**Equus caballus solute carrier family 16, member 1 (monocarboxylic acid transporter 1) (SLC16A1), mRNA. (SLC16A1) in Equus caballus [ENSECAP00000019149]**

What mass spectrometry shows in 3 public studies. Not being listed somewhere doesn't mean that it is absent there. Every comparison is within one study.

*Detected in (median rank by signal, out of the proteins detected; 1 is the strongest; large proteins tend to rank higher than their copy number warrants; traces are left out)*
- seminal plasma  rank 260 of 550 (1 study)
- left ventricle  rank 870 of 4500 (1 study)
- left atrium  rank 1300 of 4500 (1 study)
- right ventricle  rank 1400 of 4600 (1 study)
- myofibroblasts  rank 1200 of 3200 (1 study)
- right atrium  rank 1500 of 4800 (1 study)